## TG O-18:0_18:1_18:2

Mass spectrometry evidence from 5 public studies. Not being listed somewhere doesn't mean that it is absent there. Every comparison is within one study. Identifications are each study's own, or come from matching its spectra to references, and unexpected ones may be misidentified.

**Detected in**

brown adipose tissue (Mus musculus): 1 study
small intestine (Mus musculus): 1 study
testis (Mus musculus): 1 study
blood plasma (Mus musculus): 1 study
liver (Mus musculus): 1 study
liver tumor (Mus musculus): 1 study
pancreatic tumor cancer cells (Mus musculus): 1 study
blood plasma (Rattus norvegicus): 1 study

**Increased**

after meal vs before meal, control low-fat diet [blood plasma of rats fed a low-fat control diet]: 3.4-fold (n=10)